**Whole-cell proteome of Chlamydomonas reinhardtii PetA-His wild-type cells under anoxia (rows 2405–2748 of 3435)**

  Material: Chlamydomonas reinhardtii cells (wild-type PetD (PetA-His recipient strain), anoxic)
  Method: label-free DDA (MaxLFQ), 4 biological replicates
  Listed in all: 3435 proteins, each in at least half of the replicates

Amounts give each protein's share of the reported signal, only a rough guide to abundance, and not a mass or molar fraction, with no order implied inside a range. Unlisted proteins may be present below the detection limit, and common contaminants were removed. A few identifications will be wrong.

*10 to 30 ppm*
  CHLREDRAFT_32523 Acyl-lipid (7-3)-desaturase, chloroplastic
  CHLRE_01g002350v5 __unknown protein__ aka NAE1 aka Cre01.g002350_4532.1
  CHLRE_01g009950v5 NEP1 NEP1-like protein aka Cre01.g009950_4532.1
  CHLRE_01g010700v5 SYP2 Endosomal Qa-SNARE protein, Syntaxin7/Syx7/Pep12/Syp2-family (Qa.III.b) aka Cre01.g010700_4532.1
  CHLRE_01g012300v5 __unknown protein__ aka Cre01.g012300_4532.1
  CHLRE_01g019200v5 NOP52 RRP1-like protein aka Cre01.g019200_4532.1
  CHLRE_01g019850v5 FTSH3 FtsH-like ATPase/metalloprotease aka Cre01.g019850_4532.1
  CHLRE_01g021500v5 __unknown protein__ aka Cre01.g021500_4532.1
  CHLRE_01g025400v5 HYDIN Hydrocephalus 3-Like Protein Hydin aka HYDIN1 aka Cre01.g025400_4532.1
  CHLRE_01g025450v5 DRC9 Nexin-dynein regulatory complex 9 aka Cre01.g025450_4532.1
  CHLRE_01g028200v5 DEAD-box RNA helicase
  CHLRE_01g028500v5 __unknown protein__ aka Cre01.g028500_4532.1
  CHLRE_01g028850v5 __unknown protein__ aka Cre01.g028850_4532.1
  CHLRE_01g029450v5 __unknown protein__
  CHLRE_01g030550v5 possible ubiquitin-proteasome pathway protein aka Cre01.g030550_4532.1
  CHLRE_01g031050v5 __unknown protein__ aka Cre01.g031050_4532.1 aka Cre01.g031050.t2.1
  CHLRE_01g032600v5 CGL25 Hydroxyproline O-arabinosyl transferase 1 aka HPAT1 aka Cre01.g032600_4532.2
  CHLRE_01g033832v5 possible DEAD-box helicase aka RH39 aka Cre01.g033832_4532.1
  CHLRE_01g034050v5 __unknown protein__ aka Cre01.g034050_4532.1
  CHLRE_01g044650v5 __unknown protein__ aka Cre01.g044650_4532.1
  CHLRE_01g051100v5 __unknown protein__ aka Cre01.g051100_4532.1
  CHLRE_01g052050v5 CBP3 Chloroplast SRP43/CAO subunit of signal recognition particle
  CHLRE_01g053250v5 __unknown protein__
  CHLRE_01g054800v5 __unknown protein__
  CHLRE_01g069472v5 __unknown protein__
  CHLRE_01g070567v5 __unknown protein__
  CHLRE_02g073500v5 FAP241 Flagellar Associated Protein 241 aka Cre02.g073500_4532.1
  CHLRE_02g073650v5 PRP19 Spliceosome Component, nuclear pre-mRNA splicing factor aka Cre02.g073650_4532.1 aka Cre02.g073650.t2.1 aka Cre02.g073650_4532.2
  CHLRE_02g073750v5 KLP1 Kinesin motor protein aka Cre02.g073750_4532.1
  CHLRE_02g074511v5 __unknown protein__ aka Cre02.g074511_4532.1
  CHLRE_02g079300v5 VPS4 AAA-ATPase of VPS4/SKD1 family aka Cre02.g079300_4532.1
  CHLRE_02g082825v5 TSS1 Seryl tRNA(Sec) synthetase
  CHLRE_02g083050v5 __unknown protein__ aka Cre02.g083050_4532.1
  CHLRE_02g083065v5 __unknown protein__
  CHLRE_02g083850v5 __unknown protein__ aka Cre02.g083850.t2.1
  CHLRE_02g087150v5 __unknown protein__ aka Cre02.g087150_4532.1
  CHLRE_02g091150v5 SEC24A COP-II coat subunit aka Cre02.g091150_4532.1
  CHLRE_02g095069v5 __unknown protein__
  CHLRE_02g095071v5 __unknown protein__
  CHLRE_02g095097v5 FKB21 peptidyl-prolyl cis-trans isomerase, FKBP-type aka FKB17B aka Cre02.g095097_4532.1
  CHLRE_02g095100v5 CPLD26 conserved expressed protein related to pyridoxamine 5' phosphate oxidase
  CHLRE_02g095121v5 PUS9 RNA pseudouridine synthase aka Cre02.g095121_4532.1
  CHLRE_02g095850v5 __unknown protein__ aka Cre02.g095850_4532.1
  CHLRE_02g097250v5 transportin-3 family protein aka Cre02.g097250_4532.1
  CHLRE_02g099300v5 Uncharacterized protein
  CHLRE_02g103050v5 __unknown protein__ aka Cre02.g103050_4532.3
  CHLRE_02g106300v5 __unknown protein__
  CHLRE_02g108050v5 __unknown protein__ aka Cre02.g108050_4532.1
  CHLRE_02g109550v5 HSD1 Homoserine dehydrogenase
  CHLRE_02g110750v5 LHCB7 Light-harvesting chlorophyll a-b binding protein, chloroplast precursor
  CHLRE_02g116950v5 HDA1 Histone deacetylase
  CHLRE_02g142246v5 __unknown protein__ aka Cre02.g142246_4532.1
  CHLRE_02g143650v5 __unknown protein__ aka Cre02.g143650_4532.1
  CHLRE_02g144500v5 __unknown protein__ aka Cre02.g144500_4532.1
  CHLRE_02g145231v5 __unknown protein__ aka Cre02.g145231_4532.1
  CHLRE_03g144164v5 RSEP2 Intramembrane metalloprotease aka Cre03.g144164_4532.1
  CHLRE_03g145887v5 TATC TatC-like sec-independent protein translocon subunit
  CHLRE_03g149500v5 __unknown protein__ aka Cre03.g149500_4532.1
  CHLRE_03g156150v5 HEL13 DEAD/DEAH box helicase aka Cre03.g156150_4532.1
  CHLRE_03g168550v5 AOT3 Amino acid transporter aka Cre03.g168550_4532.1
  CHLRE_03g171900v5 FAP56 Flagellar Associated Protein 56 aka Cre03.g171900_4532.1
  CHLRE_03g176350v5 PLAP5 plastid lipid associated protein
  CHLRE_03g176550v5 PRMT5 Protein-/Histone-arginine N-methyltransferase
  CHLRE_03g183050v5 MGT1 Putative Magnesium transporter aka Cre03.g183050_4532.1
  CHLRE_03g185250v5 SSS2 soluble starch synthase II aka Cre03.g185250_4532.1
  CHLRE_03g185500v5 FAP160 Diphosphoinositol Pentakisphosphate Kinase aka VIP1 aka Cre03.g185500_4532.1
  CHLRE_03g190400v5 __unknown protein__
  CHLRE_03g191850v5 Short-chain dehydrogenase/reductase aka Cre03.g191850_4532.1
  CHLRE_03g191950v5 CGLD31 RimM-like protein
  CHLRE_03g194800v5 __unknown protein__ aka Cre03.g194800_4532.1
  CHLRE_03g195200v5 CGL76 Conserved in the Green Lineage aka Cre03.g195200_4532.1
  CHLRE_03g195500v5 TGL9 Triacylglycerol lipase
  CHLRE_03g196850v5 __unknown protein__ aka Cre03.g196850_4532.1
  CHLRE_03g199423v5 PYR4 Dihydroorotase dehydrogenase aka Cre03.g199423_4532.1
  CHLRE_03g199500v5 FAP129 Flagellar Associated Protein 129
  CHLRE_03g200050v5 CAL1 Calpain family cysteine protease
  CHLRE_03g201100v5 FHL1 FtsH-like ATPase
  CHLRE_03g205800v5 __unknown protein__ aka Cre03.g205800_4532.1
  CHLRE_03g206550v5 CPLD2 conserved expressed protein with hydrolase motif aka Cre03.g206550_4532.1
  CHLRE_03g206750v5 __unknown protein__
  CHLRE_03g208100v5 RNB1 3'-5' exoribonuclease II
  CHLRE_03g209505v5 SNRK2E snRK1 family in Chlamydomonas, subgroup 2
  CHLRE_03g210513v5 __unknown protein__ aka Cre03.g210513_4532.1
  CHLRE_03g211745v5 __unknown protein__ aka Cre03.g211745_4532.1
  CHLRE_03g213425v5 COX23 Cytochrome c oxidase assembly protein aka Cre03.g213425_4532.1
  CHLRE_04g213450v5 VPS2A Subunit of the ESCRT-III complex aka Cre04.g213450_4532.2
  CHLRE_04g216350v5 CPLD3 Conserved in the Plant Lineage and Diatoms
  CHLRE_04g217914v5 FAP57 Flagellar Associated Protein 57
  CHLRE_04g217929v5 __unknown protein__ aka Cre04.g217929_4532.1
  CHLRE_04g218700v5 INFA Chloroplast translation initiation factor, IF-1 aka TIF1 aka Cre04.g218700_4532.1
  CHLRE_04g221550v5 FAD-dependent oxidoreductase aka CVDE1 aka Cre04.g221550_4532.1
  CHLRE_04g227900v5 PF20 WD-repeat protein of flagellum central pair
  CHLRE_05g234665v5 AP4B4 Beta4-Adaptin aka Cre05.g234665_4532.1
  CHLRE_05g237050v5 CGLD27 Conserved in the Green Lineage and Diatoms aka Cre05.g237050_4532.1
  CHLRE_05g238900v5 HEL25 DEAD/DEAH box helicase
  CHLRE_05g244236v5 __unknown protein__ aka Cre05.g244236_4532.1
  CHLRE_05g244800v5 Protein with predicted nucleoside-diphosphate-sugar epimerase activity aka Cre05.g244800_4532.1
  CHLRE_05g246950v5 __unknown protein__ aka Cre05.g246950_4532.1
  CHLRE_06g249300v5 ARP5 Actin-related protein, putative SWR-C component aka Cre06.g249300_4532.2
  CHLRE_06g254600v5 __unknown protein__
  CHLRE_06g258950v5 __unknown protein__
  CHLRE_06g259600v5 VPS53 Subunit of GARP complex
  CHLRE_06g260850v5 NOP14 Nucleolar protein
  CHLRE_06g261150v5 BIO2 Biotin synthase
  CHLRE_06g261650v5 PFD1 Prefoldin molecular chaperone, subunit 3 aka PFD3 aka Cre06.g261650_4532.1
  CHLRE_06g267300v5 __unknown protein__ aka Cre06.g267300_4532.1
  CHLRE_06g267600v5 LCYE1 lycopene epsilon cyclase, putative chloroplast precursor aka Cre06.g267600_4532.1 aka Cre06.g267600.t2.1
  CHLRE_06g268450v5 __unknown protein__
  CHLRE_06g270100v5 SBE2 Starch Branching Enzyme aka Cre06.g270100_4532.1 aka Cre06.g270100_4532.2
  CHLRE_06g273050v5 CGLD10 Conserved in the Green Lineage and Diatoms aka Cre06.g273050_4532.1
  CHLRE_06g273450v5 __unknown protein__ aka POB11 aka Cre06.g273450_4532.1
  CHLRE_06g278157v5 __unknown protein__
  CHLRE_06g278167v5 __unknown protein__ aka Cre06.g278167_4532.1
  CHLRE_06g280050v5 XRN1 5' to 3' exoribonuclease aka Cre06.g280050_4532.1
  CHLRE_06g281050v5 VPS5A Subunit of Retromer complex aka Cre06.g281050_4532.1
  CHLRE_06g281150v5 __unknown protein__
  CHLRE_06g282150v5 CNX1G Molybdenum cofactor biosynthesis protein aka Cre06.g282150_4532.1
  CHLRE_06g282200v5 SNF7 Subunit of the ESCRT-III complex, SNF homolog aka Cre06.g282200_4532.1
  CHLRE_06g283634v5 __unknown protein__ aka Cre06.g283634_4532.1 aka Cre06.g283634.t2.1
  CHLRE_06g290150v5 CGL65 Conserved in the Green Lineage aka RIMP1 aka Cre06.g290150_4532.1
  CHLRE_06g291850v5 __unknown protein__ aka Cre06.g291850_4532.4
  CHLRE_06g295500v5 __unknown protein__
  CHLRE_06g296983v5 __unknown protein__ aka SAE2 aka Cre06.g296983_4532.1
  CHLRE_06g298600v5 __unknown protein__ aka Cre06.g298600_4532.1
  CHLRE_06g303300v5 CYN37 Peptidyl-prolyl cis-trans isomerase, cyclophilin-type aka Cre06.g303300_4532.2
  CHLRE_06g304400v5 SOUL heme-binding protein
  CHLRE_06g306400v5 __unknown protein__
  CHLRE_06g306800v5 CGL126 protein tyrosine kinase
  CHLRE_06g309050v5 NOT2 Negative regulator of transcription aka Cre06.g309050_4532.1 aka Cre06.g309050_4532.3
  CHLRE_06g310000v5 AP4E1 Epsilon4-Adaptin aka Cre06.g310000_4532.1
  CHLRE_07g313122v5 __unknown protein__
  CHLRE_07g313450v5 __unknown protein__ aka Cre07.g313450_4532.2
  CHLRE_07g314550v5 tRNA (guanine-N7)-methyltransferase aka Cre07.g314550_4532.1
  CHLRE_07g315400v5 NOA2 Simlar to nitric oxide associated protein protein of CSG family
  CHLRE_07g315900v5 Putative cargo transport protein EMP24
  CHLRE_07g322176v5 __unknown protein__
  CHLRE_07g325450v5 __unknown protein__ aka Cre07.g325450_4532.1
  CHLRE_07g326450v5 VPS5B Subunit of Retromer complex aka Cre07.g326450_4532.1
  CHLRE_07g328850v5 CNK8 NimA-related protein kinase aka Cre07.g328850_4532.1
  CHLRE_07g334250v5 __unknown protein__
  CHLRE_07g336750v5 __unknown protein__ aka Cre07.g336750_4532.1
  CHLRE_07g339250v5 __unknown protein__ aka Cre07.g339250_4532.1
  CHLRE_07g339750v5 HEM2 Ferrochelatase
  CHLRE_07g342920v5 __unknown protein__
  CHLRE_07g343850v5 __unknown protein__ aka Cre07.g343850_4532.1
  CHLRE_07g347100v5 Putative sugar epimerase aka Cre07.g347100_4532.1
  CHLRE_07g350750v5 PTOX1 Plastid terminal oxidase aka Cre07.g350750_4532.2
  CHLRE_07g353700v5 __unknown protein__
  CHLRE_07g356150v5 __unknown protein__ aka Cre07.g356150_4532.1
  CHLRE_07g357900v5 __unknown protein__ aka Cre07.g357900_4532.1
  CHLRE_08g358900v5 __unknown protein__ aka Cre08.g358900_4532.1
  CHLRE_08g360950v5 __unknown protein__ aka Cre08.g360950_4532.1
  CHLRE_08g364100v5 __unknown protein__ aka Cre08.g364100_4532.1
  CHLRE_08g365600v5 Phosphomethylpyrimidine kinase
  CHLRE_08g367350v5 __unknown protein__
  CHLRE_08g372350v5 FAP188 Flagellar Associated Protein 188 aka Cre08.g372350_4532.1
  CHLRE_08g378150v5 GLD2 Glucose-6-phosphate dehydrogenase
  CHLRE_08g378200v5 Pyridoxamine 5'-phosphate oxidase
  CHLRE_08g378550v5 NUOP4 NADH:ubiquinone oxidoreductase 9 kDa subunit
  CHLRE_08g383650v5 __unknown protein__ aka NUP85 aka Cre08.g383650_4532.1
  CHLRE_08g384000v5 CYP771A1 Cytochrome P450, CYP197 superfamily aka Cre08.g384000_4532.1
  CHLRE_08g384864v5 __unknown protein__ aka Cre08.g384864_4532.1
  CHLRE_09g386736v5 FAP44 Flagellar Associated Protein 44
  CHLRE_09g388208v5 __unknown protein__ aka Cre09.g388208_4532.2
  CHLRE_09g389250v5 AOF1 Amine oxidase, flavin-containing aka Cre09.g389250_4532.1
  CHLRE_09g389282v5 FAP114 Coiled-Coil Flagellar Associated Protein 114 aka Cre09.g389282_4532.1
  CHLRE_09g392282v5 DHC2 Axonemal Dynein Heavy Chain 2
  CHLRE_09g392655v5 __unknown protein__ aka Cre09.g392655_4532.3
  CHLRE_09g394350v5 NUP155 Nuclear pore protein aka Cre09.g394350_4532.1 aka Cre09.g394350_4532.2
  CHLRE_09g396700v5 ACK1 Acetate kinase aka Cre09.g396700_4532.3 aka Cre09.g396700_4532.2 aka Cre09.g396700_4532.4
  CHLRE_09g398104v5 __unknown protein__ aka Cre09.g398104_4532.1
  CHLRE_09g399178v5 CSN5 COP signalosome subunit aka Cre09.g399178_4532.1
  CHLRE_09g400400v5 __unknown protein__ aka Cre09.g400400_4532.2
  CHLRE_09g404650v5 __unknown protein__ aka Cre09.g404650_4532.1
  CHLRE_09g411800v5 __unknown protein__ aka Cre09.g411800.t2.1
  CHLRE_09g416000v5 Pre-mRNA processing factor 3-like protein aka PRP3 aka Cre09.g416000_4532.1
  CHLRE_10g419750v5 RPB3 DNA-directed RNA polymerase II, 36 kDa polypeptide aka Cre10.g419750_4532.1
  CHLRE_10g422150v5 __unknown protein__
  CHLRE_10g422700v5 S-adenosyl-L-methionine-dependent methyltransferase aka Cre10.g422700_4532.1
  CHLRE_10g423400v5 __unknown protein__
  CHLRE_10g424250v5 FAP90 Flagellar Associated Protein 90 aka Cre10.g424250_4532.1
  CHLRE_10g424500v5 CPK4 putative carbohydrate kinase
  CHLRE_10g424850v5 Pre-mRNA-splicing factor aka PRP31 aka Cre10.g424850_4532.1 aka Cre10.g424850_4532.2
  CHLRE_10g425700v5 NUP107 Nucleoporin 107
  CHLRE_10g428650v5 CDPKK1 Calcium/calmodulin-dependent protein kinase aka Cre10.g428650_4532.1
  CHLRE_10g428664v5 DIC6 Dynein 1b Intermediate Chain IC1
  CHLRE_10g434600v5 FAP148 Cation Channel Domain Flagellar Associated Protein 148 aka Cre10.g434600_4532.1
  CHLRE_10g437100v5 __unknown protein__ aka Cre10.g437100_4532.1
  CHLRE_10g437950v5 __unknown protein__ aka Cre10.g437950_4532.1
  CHLRE_10g438100v5 PGP2 Phosphoglycolate phosphatase aka Cre10.g438100_4532.1
  CHLRE_10g438700v5 __unknown protein__ aka Cre10.g438700_4532.1
  CHLRE_10g439000v5 __unknown protein__ aka Cre10.g439000_4532.2
  CHLRE_10g440900v5 RRP43 Rrp42-like exosome component aka Cre10.g440900_4532.1
  CHLRE_10g442000v5 __unknown protein__ aka Cre10.g442000_4532.1
  CHLRE_10g451000v5 Queuine tRNA-ribosyltransferase
  CHLRE_10g455000v5 __unknown protein__
  CHLRE_10g456700v5 CASC3 Exon Junction Complex component aka Cre10.g456700_4532.1
  CHLRE_10g459600v5 __unknown protein__ aka Cre10.g459600_4532.1
  CHLRE_10g461350v5 BUG23 Basal body protein
  CHLRE_10g465850v5 __unknown protein__
  CHLRE_10g466300v5 __unknown protein__ aka AAAS1 aka Cre10.g466300_4532.1
  CHLRE_11g467524v5 __unknown protein__
  CHLRE_11g467575v5 CLPB4 ClpB chaperone, Hsp100 family
  CHLRE_11g467751v5 __unknown protein__
  CHLRE_11g469150v5 __unknown protein__
  CHLRE_11g478128v5 __unknown protein__ aka GCN20 aka Cre11.g478128_4532.1
  CHLRE_11g478950v5 __unknown protein__ aka Cre11.g478950_4532.1
  CHLRE_11g482750v5 __unknown protein__
  CHLRE_12g485000v5 FAP182 Flagellar Associated Protein 182 aka Cre12.g485000_4532.2
  CHLRE_12g487450v5 __unknown protein__ aka Cre12.g487450_4532.1
  CHLRE_12g490650v5 __unknown protein__ aka Cre12.g490650_4532.1
  CHLRE_12g492700v5 FAS1 Fasciclin-like protein aka Cre12.g492700_4532.1
  CHLRE_12g495500v5 __unknown protein__
  CHLRE_12g496450v5 RRP4 RNA binding component of exosome complex aka Cre12.g496450_4532.1
  CHLRE_12g502300v5 __unknown protein__ aka Cre12.g502300_4532.1
  CHLRE_12g503450v5 __unknown protein__ aka Cre12.g503450_4532.1
  CHLRE_12g503600v5 Leucine-Rich Repeat Protein aka Cre12.g503600_4532.1
  CHLRE_12g507700v5 __unknown protein__
  CHLRE_12g510300v5 UBC21 E2 Ubiquitin conjugating enzyme
  CHLRE_12g510900v5 HSLU1 ATP-dependent subunit of the HslUV protease aka Cre12.g510900_4532.1
  CHLRE_12g513500v5 XAB2 Transcription-coupled DNA repair protein, possible splicing factor aka Cre12.g513500_4532.1
  CHLRE_12g513700v5 DEAD box ATP-dependent RNA helicase
  CHLRE_12g519000v5 ASB2 Phosphoribosylanthranilate isomerase aka PAI1 aka Cre12.g519000_4532.1
  CHLRE_12g521750v5 __unknown protein__
  CHLRE_12g522000v5 __unknown protein__ aka Cre12.g522000_4532.1
  CHLRE_12g523150v5 PFD5 Prefoldin alpha subunit aka Cre12.g523150_4532.1
  CHLRE_12g524100v5 CBP80 mRNA cap-binding protein aka Cre12.g524100_4532.1
  CHLRE_12g525150v5 __unknown protein__ aka Cre12.g525150_4532.1
  CHLRE_12g527500v5 __unknown protein__ aka Cre12.g527500_4532.1
  CHLRE_12g534400v5 __unknown protein__ aka Cre12.g534400_4532.1
  CHLRE_12g535650v5 __unknown protein__ aka Cre12.g535650_4532.1
  CHLRE_12g536000v5 ALA2 ATPase, aminophospholipid transporter aka Cre12.g536000_4532.1
  CHLRE_12g538150v5 __unknown protein__ aka Cre12.g538150_4532.1
  CHLRE_12g540200v5 HEL58 DEAD/DEAH box helicase aka Cre12.g540200_4532.1
  CHLRE_12g540550v5 __unknown protein__
  CHLRE_12g540650v5 __unknown protein__ aka Cre12.g540650_4532.1
  CHLRE_12g542800v5 RPC2 DNA-directed RNA polymerase III, subunit 2 aka Cre12.g542800_4532.1
  CHLRE_12g542950v5 CGL137 Conserved in the Green Lineage aka NUP54 aka Cre12.g542950_4532.2
  CHLRE_12g548900v5 ROC23 Rythm Of Chloroplast 23 aka Cre12.g548900_4532.1
  CHLRE_12g552550v5 __unknown protein__
  CHLRE_12g553050v5 __unknown protein__ aka NUP53 aka Cre12.g553050_4532.1
  CHLRE_12g553100v5 __unknown protein__ aka Cre12.g553100_4532.3
  CHLRE_12g554600v5 CGL146 Conserved in the Green Lineage aka Cre12.g554600_4532.1
  CHLRE_12g554700v5 SEC22 Qb-SNARE protein, Sec20-family aka Cre12.g554700_4532.1
  CHLRE_12g554953v5 ETF2 Electron transfer flavoprotein beta subunit aka ETFB1 aka Cre12.g554953_4532.1
  CHLRE_12g555951v5 RFD1 Riboflavin metabolism-associated deaminase
  CHLRE_12g556100v5 SPAG1 Dynein assembly factor SPAG1 aka Cre12.g556100_4532.1
  CHLRE_13g561850v5 FRK2 Fructokinase aka Cre13.g561850_4532.1
  CHLRE_13g564050v5 __unknown protein__ aka Cre13.g564050_4532.1
  CHLRE_13g565750v5 EFG4 Translation elongation factor Tu family protein aka Cre13.g565750_4532.2
  CHLRE_13g566850v5 SOUL2 SOUL heme-binding protein aka Cre13.g566850_4532.1 aka Cre13.g566850_4532.2
  CHLRE_13g568400v5 FTSH4 FtsH-like ATPase/metalloprotease aka Cre13.g568400_4532.1
  CHLRE_13g568750v5 __unknown protein__ aka Cre13.g568750_4532.1
  CHLRE_13g570050v5 HTB20 Histone H2B aka Cre13.g570050_4532.1
  CHLRE_13g571450v5 __unknown protein__ aka Cre13.g571450_4532.1
  CHLRE_13g573500v5 FAP95 Flagellar Associated Protein 95 aka Cre13.g573500_4532.1
  CHLRE_13g573800v5 __unknown protein__
  CHLRE_13g577450v5 Glycerol-3-phosphate acyltransferase
  CHLRE_13g577950v5 VPS60 Subunit of the ESCRT-III complex aka Cre13.g577950_4532.1
  CHLRE_13g579950v5 __unknown protein__ aka Cre13.g579950_4532.1
  CHLRE_13g580550v5 putative N-methyltransferase
  CHLRE_13g584400v5 FAP189 Coiled-Coil Flagellar Associated Protein 189 aka Cre13.g584400_4532.1
  CHLRE_13g585900v5 LKHA4 Leukotriene A-4 hydrolase
  CHLRE_13g586350v5 __unknown protein__ aka Cre13.g586350_4532.1
  CHLRE_13g587100v5 PCYA1 Phycocyanobilin ferredoxin oxidoreductase-like protein aka Cre13.g587100_4532.1
  CHLRE_13g588550v5 SYP1 Plasma membrane Qa-SNARE, Syx1/Sso1/Syntaxin1/Syp1 family (Qa.IV) aka Cre13.g588550_4532.1
  CHLRE_13g592150v5 DEAD-box ATP-dependent RNA helicase 21
  CHLRE_13g607350v5 CAH7 Carbonic anhydrase aka Cre13.g607350_4532.1
  CHLRE_13g607550v5 __unknown protein__ aka Cre13.g607550_4532.1
  CHLRE_14g611200v5 __unknown protein__
  CHLRE_14g613134v5 __unknown protein__ aka Cre14.g613134_4532.1
  CHLRE_14g613950v5 ABC transporter
  CHLRE_14g615050v5 __unknown protein__ aka Cre14.g615050_4532.1
  CHLRE_14g616700v5 __unknown protein__
  CHLRE_14g617600v5 DEG9 Deg protease aka Cre14.g617600_4532.1
  CHLRE_14g623300v5 NCP1 NADPH--cytochrome P450 reductase-related protein aka Cre14.g623300_4532.1
  CHLRE_14g626500v5 __unknown protein__
  CHLRE_14g628702v5 __unknown protein__ aka Cre14.g628702_4532.1
  CHLRE_14g629000v5 Nucleotide-diphospho-sugar transferase domain-containing protein
  CHLRE_14g632350v5 FAP138 Coiled-Coil Flagellar Associated Protein 138 aka Cre14.g632350_4532.1
  CHLRE_15g636300v5 CPN2 Tubulin folding cofactor B aka ALF1 aka Cre15.g636300_4532.1
  CHLRE_15g637100v5 __unknown protein__ aka Cre15.g637100_4532.1
  CHLRE_16g650050v5 __unknown protein__ aka Cre16.g650050_4532.2
  CHLRE_16g658650v5 MYO1 Myosin heavy chain, class XI aka Cre16.g658650_4532.1
  CHLRE_16g659600v5 __unknown protein__
  CHLRE_16g659700v5 __unknown protein__ aka Cre16.g659700_4532.1 aka Cre16.g659700_4532.2
  CHLRE_16g662000v5 HEL62 DEAD/DEAH box helicase
  CHLRE_16g662902v5 __unknown protein__ aka Cre16.g662902_4532.1
  CHLRE_16g664350v5 __unknown protein__ aka Cre16.g664350_4532.1
  CHLRE_16g664400v5 __unknown protein__ aka Cre16.g664400_4532.1
  CHLRE_16g664850v5 __unknown protein__ aka Cre16.g664850_4532.1
  CHLRE_16g665650v5 __unknown protein__ aka HFLX1 aka Cre16.g665650_4532.1
  CHLRE_16g672397v5 __unknown protein__ aka Cre16.g672397_4532.1
  CHLRE_16g674800v5 __unknown protein__ aka Cre16.g674800_4532.1
  CHLRE_16g674950v5 Putative all-trans-retinol 13,14-reductase
  CHLRE_16g677205v5 __unknown protein__ aka Cre16.g677205_4532.1 aka Cre16.g677205_4532.4
  CHLRE_16g679300v5 CGL139 Conserved in the Green Lineage
  CHLRE_16g680900v5 RPB1 DNA-directed RNA polymerase II, largest subunit aka Cre16.g680900_4532.1
  CHLRE_16g684900v5 __unknown protein__
  CHLRE_16g685200v5 __unknown protein__
  CHLRE_16g685450v5 DHC8 Axonemal Dynein Heavy Chain 8 aka Cre16.g685450_4532.1
  CHLRE_16g686500v5 __unknown protein__ aka Cre16.g686500_4532.1
  CHLRE_16g689423v5 Putative UDP-galactose transporter
  CHLRE_16g690300v5 __unknown protein__
  CHLRE_16g695450v5 UAF4 U2 snRNP auxiliary factor, large subunit
  CHLRE_17g700250v5 __unknown protein__ aka Cre17.g700250_4532.1
  CHLRE_17g706950v5 __unknown protein__ aka Cre17.g706950_4532.1
  CHLRE_17g708250v5 ARL8 ARF-like GTPase aka Cre17.g708250_4532.1
  CHLRE_17g708750v5 NSG1 Nitrogen-starvation/gametogenesis expressed protein
  CHLRE_17g709950v5 __unknown protein__ aka Cre17.g709950_4532.1
  CHLRE_17g710800v5 NFU3 iron-sulfur cluster assembly protein aka Cre17.g710800_4532.1
  CHLRE_17g715900v5 Similar to Dihydrofolate Reductase-Thymidylate
  CHLRE_17g723900v5 FAP131 Flagellar Associated Protein 131
  CHLRE_17g724150v5 DRP3 Dynamin-related GTPase aka Cre17.g724150_4532.1
  CHLRE_17g724850v5 __unknown protein__ aka Cre17.g724850_4532.1
  CHLRE_17g725750v5 __unknown protein__ aka Cre17.g725750_4532.1
  CHLRE_17g728150v5 YKT6 Endosomal R-SNARE protein, Yky6-family (R.II) aka Cre17.g728150_4532.1
  CHLRE_17g728864v5 OPR105 OctotricoPeptide Repeat Protein
  CHLRE_17g732350v5 GOX4 Glyoxal oxidase 4 aka Cre17.g732350.t1.1
  CHLRE_17g732850v5 SCO1 Cytochrome c oxidase assembly factor, SCO1/SenC aka Cre17.g732850_4532.1
  CHLRE_17g739250v5 FAP402 Flagellar Associated Protein Kinase 402
  CHLRE_17g744897v5 __unknown protein__
  CHLRE_17g745097v5 __unknown protein__ aka Cre17.g745097_4532.1
  CHLRE_50g761447v5 __unknown protein__
  Cre01.g010000.t1.2 MAPK8 Mitogen-Activated Protein Kinase aka Cre01.g010000_4532.1
  Cre02.g078600.t1.2 RSP8 Radial spoke protein 8 aka Cre02.g078600_4532.1
  Cre02.g092150.t1.2 CSL Chlamydomonas SHOC2/SUR8-like LRR aka Cre02.g092150_4532.1
  Cre02.g092600.t1.2 CPX2 Coproporphyrinogen III oxidase aka Cre02.g092600_4532.1
  Cre03.g176833.t1.1 NAP1 Novel Actin Protein aka Cre03.g176833_4532.1
  Cre03.g183200.t1.2 CPC1 Protein associated with central pair microtubule complex aka Cre03.g183200_4532.1
  Cre06.g800642_4532.1 __unknown protein__
  Cre07.g334800.t2.1 FDX4 Apoferredoxin, chloroplast precursor aka Cre07.g334800_4532.1 aka Cre07.g334800.t1.2
  Cre10.g446100.t1.2 TRXy Chloroplastic thioredoxin y aka TRXY1 aka Cre10.g446100_4532.1
  Cre12.g490700.t1.2 MIN1 Mini-eyespot protein aka Cre12.g490700_4532.1
  Cre12.g538750.t1.2 LSM1 U6 snRNA-associated Sm-like protein LSm1 aka Cre12.g538750_4532.1
  Cre12.g561550.t1.2
  Cre12.g801379_4532.1 __unknown protein__
  Cre15.g801688_4532.1 __unknown protein__
  CreCp.g802330_4532.1 ftsH ATP-dependent zinc metalloprotease
  dnaaf10 Dynein axonemal assembly factor 10
  DRC3 Dynein regulatory complex subunit 3
  DRC8 Dynein regulatory complex protein 8
  IFT43 Intraflagellar transport protein 43
  Q39579 Dynein 11 kDa light chain, flagellar outer arm